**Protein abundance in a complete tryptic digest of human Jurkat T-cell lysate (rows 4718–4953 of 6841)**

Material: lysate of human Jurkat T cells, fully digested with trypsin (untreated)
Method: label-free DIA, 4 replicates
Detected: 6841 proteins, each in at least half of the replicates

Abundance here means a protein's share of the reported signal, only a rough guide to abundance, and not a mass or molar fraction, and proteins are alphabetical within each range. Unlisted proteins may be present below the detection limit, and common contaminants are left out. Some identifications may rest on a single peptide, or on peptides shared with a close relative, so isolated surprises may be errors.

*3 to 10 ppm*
ABHD11, sn-1-specific diacylglycerol lipase ABHD11
ACOX3, Peroxisomal acyl-coenzyme A oxidase 3
ACTG1, Actin, cytoplasmic 2
ACTR5, Actin-related protein 5
AGO3, Protein argonaute-3
AGTRAP, Type-1 angiotensin II receptor-associated protein
AKAP12, A-kinase anchor protein 12
ALG13, UDP-N-acetylglucosamine transferase subunit ALG13
ANKLE2, Ankyrin repeat and LEM domain-containing protein 2
AP1AR, AP-1 complex-associated regulatory protein
AP3B2, AP-3 complex subunit beta-2
AP4M1, AP-4 complex subunit mu-1
ARHGAP18, Rho GTPase-activating protein 18
ARHGAP19, Rho GTPase-activating protein 19
ARHGAP26, Rho GTPase-activating protein 26
ARID5B, AT-rich interactive domain-containing protein 5B
ARL14EP, ARL14 effector protein
ARNT, Aryl hydrocarbon receptor nuclear translocator
ATP13A1, Endoplasmic reticulum transmembrane helix translocase
AURKB, Aurora kinase B
BBLN, Bublin coiled-coil protein
BPTF, Nucleosome-remodeling factor subunit BPTF
BRD3, Bromodomain-containing protein 3
C1orf50, Uncharacterized protein C1orf50
CACUL1, CDK2-associated and cullin domain-containing protein 1
CASKIN2, Caskin-2
CAST, Calpastatin
CBR3, Carbonyl reductase [NADPH] 3
CD1D, Antigen-presenting glycoprotein CD1d
CD247, T-cell surface glycoprotein CD3 zeta chain
CD63, CD63 antigen
CDIPT, CDP-diacylglycerol--inositol 3-phosphatidyltransferase
CDKN2AIPNL, CDKN2AIP N-terminal-like protein
CDS2, Phosphatidate cytidylyltransferase 2
CENPM, Centromere protein M
CEP85, Centrosomal protein of 85 kDa
CETN3, Centrin-3
CHTF8, Chromosome transmission fidelity protein 8 homolog
CIC, Protein capicua homolog
CKS2, Cyclin-dependent kinases regulatory subunit 2
CLYBL, Citramalyl-CoA lyase, mitochondrial
CNOT8, CCR4-NOT transcription complex subunit 8
COQ9, Ubiquinone biosynthesis protein COQ9, mitochondrial
CRTC2, CREB-regulated transcription coactivator 2
CSNK1D, Casein kinase I isoform delta
CSNK1G2, Casein kinase I isoform gamma-2
CTSV, Cathepsin L2
DAGLB, Diacylglycerol lipase-beta
DHCR24, Delta(24)-sterol reductase
DICER1, Endoribonuclease Dicer
DNTTIP1, Deoxynucleotidyltransferase terminal-interacting protein 1
DOLPP1, Dolichyldiphosphatase 1
EAPP, E2F-associated phosphoprotein
EEF1AKMT4, EEF1A lysine methyltransferase 4
EFR3A, Protein EFR3 homolog A
EHBP1L1, EH domain-binding protein 1-like protein 1
EIF4EBP2, Eukaryotic translation initiation factor 4E-binding protein 2
EMC4, ER membrane protein complex subunit 4
EPM2AIP1, EPM2A-interacting protein 1
ESF1, ESF1 homolog
FAM118A, Protein FAM118A
FAM118B, Protein FAM118B
FAM131A, Protein FAM131A
FAM53B, Protein FAM53B
FBXL19, F-box/LRR-repeat protein 19
FCGRT, IgG receptor FcRn large subunit p51
FHOD1, FH1/FH2 domain-containing protein 1
FMC1, Protein FMC1 homolog
GANC, Neutral alpha-glucosidase C
GAS2, Growth arrest-specific protein 2
GATC, Glutamyl-tRNA(Gln) amidotransferase subunit C, mitochondrial
GBP5, Guanylate-binding protein 5
GCC2, GRIP and coiled-coil domain-containing protein 2
GIMAP6, GTPase IMAP family member 6
GMNN, Geminin
GPSM1, G-protein-signaling modulator 1
GPT2, Alanine aminotransferase 2
GTPBP3, 5-taurinomethyluridine-[tRNA] synthase subunit GTPB3, mitochondrial
GZMA, Granzyme A
HDAC8, Histone deacetylase 8
HDDC3, Guanosine-3',5'-bis(diphosphate) 3'-pyrophosphohydrolase MESH1
HELZ, Probable helicase with zinc finger domain
HJURP, Holliday junction recognition protein
HMGN2, Non-histone chromosomal protein HMG-17
HMMR, Hyaluronan mediated motility receptor
HOMER1, Homer protein homolog 1
HSD17B12, Very-long-chain 3-oxoacyl-CoA reductase
IDUA, Alpha-L-iduronidase
ING4, Inhibitor of growth protein 4
INIP, SOSS complex subunit C
IRAK1, Interleukin-1 receptor-associated kinase 1
ITFG2, KICSTOR complex protein ITFG2
ITGB3BP, Centromere protein R
JAKMIP1, Janus kinase and microtubule-interacting protein 1
KBTBD2, Kelch repeat and BTB domain-containing protein 2
KDM2B, Lysine-specific demethylase 2B
KDM3A, Lysine-specific demethylase 3A
KIF22, Kinesin-like protein KIF22
KIF23, Kinesin-like protein KIF23
KLHL22, Kelch-like protein 22
LGALS1, Galectin-1
LGALS8, Galectin-8
LMBRD2, G-protein coupled receptor-associated protein LMBRD2
LMO1, Rhombotin-1
LMO4, LIM domain transcription factor LMO4
LRCH3, DISP complex protein LRCH3
LRRC14, Leucine-rich repeat-containing protein 14
LRRC28, Leucine-rich repeat-containing protein 28
MAP4K2, Mitogen-activated protein kinase kinase kinase kinase 2
MARS2, Methionine--tRNA ligase, mitochondrial
MBLAC2, Acyl-coenzyme A thioesterase MBLAC2
MBTD1, MBT domain-containing protein 1
MCRS1, Microspherule protein 1
METTL21A, Protein N-lysine methyltransferase METTL21A
MFGE8, Lactadherin
MIS18A, Protein Mis18-alpha
MMS22L, Protein MMS22-like
MOGS, Mannosyl-oligosaccharide glucosidase
MRPL33, Large ribosomal subunit protein bL33m
MRPL54, Large ribosomal subunit protein mL54
MRPL9, Large ribosomal subunit protein bL9m
MRPS14, Small ribosomal subunit protein uS14m
MRPS25, Small ribosomal subunit protein mS25
MT-ATP8, ATP synthase F(0) complex subunit 8
MT-CO1, Cytochrome c oxidase subunit 1
MT-ND4, NADH-ubiquinone oxidoreductase chain 4
MTMR3, Phosphatidylinositol-3,5-bisphosphate 3-phosphatase MTMR3
MYO7B, Unconventional myosin-VIIb
NBAS, NBAS subunit of NRZ tethering complex
NDUFAF5, Arginine-hydroxylase NDUFAF5, mitochondrial
NDUFS4, NADH dehydrogenase [ubiquinone] iron-sulfur protein 4, mitochondrial
NF2, Merlin
NHLRC3, NHL repeat-containing protein 3
NOM1, Nucleolar MIF4G domain-containing protein 1
NR3C1, Glucocorticoid receptor
NUDT9, ADP-ribose pyrophosphatase, mitochondrial
NUF2, Kinetochore protein Nuf2
OBI1, ORC ubiquitin ligase 1
OCIAD2, OCIA domain-containing protein 2
P4HA1, Prolyl 4-hydroxylase subunit alpha-1
PABIR2, PABIR family member 2
PAGE5, P antigen family member 5
PAIP2, Polyadenylate-binding protein-interacting protein 2
PAN2, PAN2-PAN3 deadenylation complex catalytic subunit PAN2
PARD3, Partitioning defective 3 homolog
PATZ1, POZ-, AT hook-, and zinc finger-containing protein 1
PAXIP1, PAX-interacting protein 1
PDF, Peptide deformylase, mitochondrial
PIK3R2, Phosphatidylinositol 3-kinase regulatory subunit beta
PLCH1, 1-phosphatidylinositol 4,5-bisphosphate phosphodiesterase eta-1
PLEKHM2, Pleckstrin homology domain-containing family M member 2
POC5, Centrosomal protein POC5
POLG, DNA polymerase subunit gamma-1
POLG2, DNA polymerase subunit gamma-2
PPIL2, RING-type E3 ubiquitin-protein ligase PPIL2
PPM1E, Protein phosphatase 1E
PPP1R12C, Protein phosphatase 1 regulatory subunit 12C
PRKD3, Serine/threonine-protein kinase D3
PRKRIP1, PRKR-interacting protein 1
QRSL1, Glutamyl-tRNA(Gln) amidotransferase subunit A, mitochondrial
QSER1, Glutamine and serine-rich protein 1
RAD51B, DNA repair protein RAD51 homolog 2
RALGAPA2, Ral GTPase-activating protein subunit alpha-2
RASGRP1, RAS guanyl-releasing protein 1
RBFA, Putative ribosome-binding factor A, mitochondrial
RBMX2, RNA-binding motif protein, X-linked 2
REXO4, RNA exonuclease 4
RFT1, Man(5)GlcNAc(2)-PP-dolichol translocation protein RFT1
RGS14, Regulator of G-protein signaling 14
RILPL1, RILP-like protein 1
RILPL2, RILP-like protein 2
RMI1, RecQ-mediated genome instability protein 1
RNASEH1, Ribonuclease H1
RPF2, Ribosome production factor 2 homolog
RRS1, Ribosome biogenesis regulatory protein homolog
RSPRY1, RING finger and SPRY domain-containing protein 1
S100A4, Protein S100-A4
SERPINB5, Serpin B5
SERPINB9, Serpin B9
SFXN3, Sideroflexin-3
SGF29, SAGA-associated factor 29
SGSH, N-sulphoglucosamine sulphohydrolase
SLAMF6, SLAM family member 6
SLC38A9, Neutral amino acid transporter 9
SLC39A14, Metal cation symporter ZIP14
SLU7, Pre-mRNA-splicing factor SLU7
SMG5, Nonsense-mediated mRNA decay factor SMG5
SMG6, Telomerase-binding protein EST1A
SMG7, Nonsense-mediated mRNA decay factor SMG7
SORL1, Sortilin-related receptor
SP3, Transcription factor Sp3
SPTLC1, Serine palmitoyltransferase 1
STAT2, Signal transducer and activator of transcription 2
STRIP1, Striatin-interacting protein 1
STRN4, Striatin-4
STX8, Syntaxin-8
TAF3, Transcription initiation factor TFIID subunit 3
TAF8, Transcription initiation factor TFIID subunit 8
TAOK1, Serine/threonine-protein kinase TAO1
TBL2, Transducin beta-like protein 2
TCF3, Transcription factor E2-alpha
TFB1M, Dimethyladenosine transferase 1, mitochondrial
TIPIN, TIMELESS-interacting protein
TMCO6, Transmembrane and coiled-coil domain-containing protein 6
TMEM70, Transmembrane protein 70, mitochondrial
TMUB1, Transmembrane and ubiquitin-like domain-containing protein 1
TMX3, Protein disulfide-isomerase TMX3
TOM1L1, TOM1-like protein 1
TRAF5, TNF receptor-associated factor 5
TRIM36, E3 ubiquitin-protein ligase TRIM36
TRIOBP, TRIO and F-actin-binding protein
TRNAU1AP, tRNA selenocysteine 1-associated protein 1
TSPAN14, Tetraspanin-14
TTK, Dual specificity protein kinase TTK
TTL, Tubulin--tyrosine ligase
TUBGCP5, Gamma-tubulin complex component 5
UACA, Uveal autoantigen with coiled-coil domains and ankyrin repeats
UBAP1, Ubiquitin-associated protein 1
UBASH3A, Ubiquitin-associated and SH3 domain-containing protein A
UBXN2A, UBX domain-containing protein 2A
ULBP2, UL16-binding protein 2
UQCC1, Ubiquinol-cytochrome c reductase complex assembly factor 1
UVSSA, UV-stimulated scaffold protein A
VGLL4, Transcription cofactor vestigial-like protein 4
WASH6P, WAS protein family homolog 6
WDR13, WD repeat-containing protein 13
WDR20, WD repeat-containing protein 20
WDR74, WD repeat-containing protein 74
YEATS2, YEATS domain-containing protein 2
ZBTB21, Zinc finger and BTB domain-containing protein 21
ZDHHC5, Palmitoyltransferase ZDHHC5
ZER1, Protein zer-1 homolog
ZFC3H1, Zinc finger C3H1 domain-containing protein
ZFPL1, Zinc finger protein-like 1
ZHX2, Zinc fingers and homeoboxes protein 2
ZNF512B, Zinc finger protein 512B